Title: RPL7, Large ribosomal subunit protein uL30 in Bos taurus

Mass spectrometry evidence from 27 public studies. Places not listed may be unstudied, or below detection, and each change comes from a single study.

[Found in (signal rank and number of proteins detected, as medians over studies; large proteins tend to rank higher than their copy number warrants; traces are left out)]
  granulosa cells; rank 110 of 4100 (1 study)
  submandibular gland; rank 110 of 3100 (1 study)
  myoblasts; rank 210 of 4800 (1 study)
  cumulus cells; rank 150 of 2100 (1 study)
  anterior pituitary; rank 240 of 3800 (1 study)
  endometrial epithelial cells; rank 170 of 1700 (1 study)
  blastocyst; rank 230 of 2200 (2 studies)
  MDBK cells; rank 300 of 3100 (1 study)
  rumen epithelium; rank 300 of 3000 (1 study)
  testis; rank 430 of 4400 (1 study)
  MDBK cells (Bos taurus with Caprine alphaherpesvirus 1); rank 370 of 3100 (1 study)
  oocytes; rank 300 of 560 (1 study)
  milk somatic cells; rank 500 of 1500 (1 study)
  8-12 cell embryo; rank 530 of 1600 (1 study)
  kidney; rank 1000 of 5200 (1 study)
  embryo; rank 690 of 1700 (1 study)
  4-6 cell embryo; rank 690 of 1600 (1 study)
  cerebral cortex; rank 690 of 1200 (1 study)
  corpus luteum; rank 860 of 1700 (1 study)
  sperm; rank 1000 of 2100 (2 studies, 870 to 1200)
  arcuate nucleus; rank 1900 of 4300 (1 study)

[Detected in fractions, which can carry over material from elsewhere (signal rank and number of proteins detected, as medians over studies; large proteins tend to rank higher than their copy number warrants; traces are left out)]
  uterine fluid, extracellular vesicles; rank 160 of 1600 (2 studies, 97 to 230)
  liver, membranes; rank 180 of 1000 (1 study)
  heart, mitochondria; rank 520 of 3500 (1 study)
  rod outer segments, membranes; rank 640 of 2900 (1 study)
  oviduct, decellularized extracellular matrix; rank 660 of 2500 (1 study)

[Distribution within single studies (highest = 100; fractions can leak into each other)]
  blastocyst 100, 8-12 cell embryo 38, 4-6 cell embryo 27

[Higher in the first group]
  corpus luteum of German Fleckvieh dairy cows; pregnancy month >7 vs month 1-2: 1.6x (n=8)

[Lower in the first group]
  corpus luteum of German Fleckvieh dairy cows; estrous cycle day 8-12 vs day 5-7: 2x (n=8)
  primary bovine myoblast lines derived from skeletal muscle and expanded in culture; conventional differentiation medium vs undifferentiated myoblasts in myoblast medium: 1.6x (n=2)

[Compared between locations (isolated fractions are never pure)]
  insoluble fraction of lens cortex fiber cells from bovine lenses; outer cortex region 1 vs outer cortex region 2: 3x higher (n=4)
  soluble fraction of lens cortex fiber cells from bovine lenses; outer cortex region 1 vs outer cortex region 2: 3.9x higher (n=4)